Title: aro1 Pentafunctional AROM polypeptide in Schizosaccharomyces pombe

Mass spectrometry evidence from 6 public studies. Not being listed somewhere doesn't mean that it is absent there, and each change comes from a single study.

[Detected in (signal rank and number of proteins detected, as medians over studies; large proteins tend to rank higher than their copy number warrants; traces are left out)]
cultured cells  #200 of 1800 (4 studies, 160 to 260)

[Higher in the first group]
culture medium of Schizosaccharomyces pombe cells grown in defined synthetic medium for 12 h | phosphate starvation for 12 h vs phosphate-replete medium | 2.2-fold (n=3)

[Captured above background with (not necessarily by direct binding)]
anti-GFP pull-downs from Schizosaccharomyces pombe cells | Epe1-GFP pull-down vs untagged control | 2.9-fold (n=3)